Title: Drosophila melanogaster Retinol-binding protein pinta (pinta)

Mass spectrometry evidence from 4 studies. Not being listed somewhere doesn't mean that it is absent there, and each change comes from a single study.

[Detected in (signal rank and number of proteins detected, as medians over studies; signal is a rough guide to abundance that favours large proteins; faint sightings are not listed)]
midgut; no. 1300 of 2400 (1 study)
S2R+ cells; no. 1900 of 4200 (1 study)

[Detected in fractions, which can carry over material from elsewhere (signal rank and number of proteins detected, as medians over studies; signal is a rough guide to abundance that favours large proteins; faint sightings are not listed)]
S2 cells, lipid droplets; no. 580 of 4100 (1 study)

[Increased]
POLγ exonuclease-deficient mtDNA mutator vs tamas wild-type control, in fat body of third instar Drosophila melanogaster larvae: 3-fold (n=4)